Protein content of microvesicles released by mouse 4T1 breast cancer cells (rows 1–153 of 460)

4T1 is a highly metastatic mouse mammary carcinoma cell line often used to model breast cancer spread. Microvesicles, a class of larger extracellular vesicles shed from the cell surface, were collected from the conditioned culture medium of these cells. The study examined large vesicles that migrating cancer cells release and that carry genomic DNA, histones and mitochondrial proteins.

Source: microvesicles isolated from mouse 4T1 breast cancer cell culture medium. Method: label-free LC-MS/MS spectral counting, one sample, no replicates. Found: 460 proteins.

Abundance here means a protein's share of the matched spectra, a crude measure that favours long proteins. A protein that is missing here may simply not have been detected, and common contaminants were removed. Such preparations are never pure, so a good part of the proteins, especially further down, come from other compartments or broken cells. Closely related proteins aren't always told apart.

| gene | share (ppm) |
| --- | --- |
| Fn1 | 57000 |
| A0A240FAT1 | 50000 |
| Hspg2 | 28000 |
| Actb | 18000 |
| Hspa8 | 18000 |
| Msn | 15000 |
| Ahnak | 15000 |
| Pdcd6ip | 14000 |
| Atp1a1 | 14000 |
| env | 13000 |
| Itga3 | 13000 |
| Cltc | 13000 |
| Itgb1 | 12000 |
| Itga2 | 10000 |
| Rps27a | 10000 |
| Anxa2 | 9600 |
| Actn4 | 9400 |
| Myof | 9000 |
| Anxa1 | 9000 |
| Mfge8 | 8700 |
| Ehd1 | 8400 |
| Ptgfrn | 8400 |
| Slc3a2 | 8000 |
| Flna | 7500 |
| Iqgap1 | 6900 |
| Ctnna1 | 6200 |
| Pabpc1 | 5900 |
| Eef1a1 | 5900 |
| Pkm | 5900 |
| Anxa5 | 5800 |
| Hsp90ab1 | 5600 |
| Eef2 | 5600 |
| Anxa6 | 5600 |
| Itgb4 | 5600 |
| Itga6 | 5600 |
| Plxnb2 | 5300 |
| Itgav | 5200 |
| Col18a1 | 5100 |
| Eno1 | 5100 |
| Basp1 | 4900 |
| Tfrc | 4800 |
| Cfl1 | 4800 |
| Ywhaz | 4800 |
| Ctnnb1 | 4600 |
| Pgk1 | 4100 |
| Actn1 | 3900 |
| Cdc42 | 3900 |
| Bsg | 3800 |
| Mela | 3800 |
| H4c1 | 3800 |
| Myh9 | 3800 |
| Aldoa | 3700 |
| Gja1 | 3700 |
| Anxa3 | 3700 |
| Vcl | 3500 |
| Gnai2 | 3500 |
| Myo1c | 3500 |
| Loxl4 | 3400 |
| Slc16a1 | 3400 |
| Baiap2 | 3400 |
| Pls3 | 3200 |
| Ezr | 3200 |
| Slc1a5 | 3200 |
| Ldha | 3200 |
| Tln1 | 3100 |
| Tpm3-rs7 | 3100 |
| Atp1b3 | 3100 |
| Mov10 | 3100 |
| Sdcbp | 3100 |
| Ywhae | 3100 |
| H2ac4 | 3000 |
| Ehd4 | 3000 |
| Wdr1 | 3000 |
| Fbln2 | 3000 |
| Atp2b1 | 2800 |
| Tinagl1 | 2800 |
| Mmp9 | 2700 |
| Sh3gl1 | 2700 |
| Epha2 | 2700 |
| Rab7a | 2700 |
| Tpm4 | 2500 |
| Flnb | 2500 |
| Ctnnd1 | 2500 |
| Gdi2 | 2500 |
| Rab1a | 2500 |
| Igsf8 | 2500 |
| Nt5e | 2500 |
| Rap1b | 2500 |
| Tagln2 | 2400 |
| Abcc1 | 2400 |
| Rac1 | 2400 |
| Lgals1 | 2400 |
| Rdx | 2400 |
| Tmprss11e | 2400 |
| Hsp90aa1 | 2400 |
| Smpdl3b | 2200 |
| Tpi1 | 2200 |
| Vcp | 2200 |
| Rhoc | 2200 |
| Niban2 | 2100 |
| Gpc1 | 2100 |
| Cd151 | 2100 |
| Gapdh | 2100 |
| Anxa4 | 2100 |
| Ppia | 2100 |
| Col4a2 | 2100 |
| Anxa11 | 2000 |
| Kpnb1 | 2000 |
| Vim | 2000 |
| Cpne8 | 2000 |
| Hspa5 | 2000 |
| Clic1 | 2000 |
| Gnb1 | 2000 |
| H2bc4 | 2000 |
| Tuba1b | 1800 |
| Prdx1 | 1800 |
| Eef1g | 1800 |
| Cyfip1 | 1800 |
| Sptan1 | 1800 |
| Gnas | 1800 |
| Calm1 | 1800 |
| Krt7 | 1800 |
| Itga5 | 1800 |
| Thbs1 | 1800 |
| Arpc1b | 1800 |
| Alcam | 1800 |
| Actr3 | 1700 |
| Htra1 | 1700 |
| Vdac1 | 1700 |
| S100a10 | 1700 |
| Nme1 | 1700 |
| Rab11b | 1700 |
| Slc7a5 | 1700 |
| A0A097PUG4 | 1500 |
| Gpa33 | 1500 |
| Epcam | 1500 |
| Pcbp1 | 1500 |
| Nras | 1500 |
| Septin7 | 1500 |
| Ehd2 | 1500 |
| H2-K1 | 1500 |
| Fscn1 | 1500 |
| Sptbn1 | 1500 |
| Anxa7 | 1500 |
| Prdx2 | 1500 |
| Nckap1 | 1500 |
| Plcb3 | 1400 |
| Cct4 | 1400 |
| Slc25a4 | 1400 |
| Ywhaq | 1400 |
| Stom | 1400 |
| Wwp2 | 1400 |
| Tsg101 | 1400 |

Many of the top proteins are common extracellular vesicle cargo: the ESCRT-associated protein Alix (Pdcd6ip), Ptgfrn, lactadherin, annexins, and several integrins (Itga2, Itga3, Itga6, Itgav, Itgb1, Itgb4), along with basigin. Gag-Pol and envelope proteins come from endogenous murine retroviruses, which mouse cell lines commonly release together with vesicles. Extracellular matrix proteins such as fibronectin and perlecan rank very high and may partly reflect material that co-isolates with vesicles from the medium.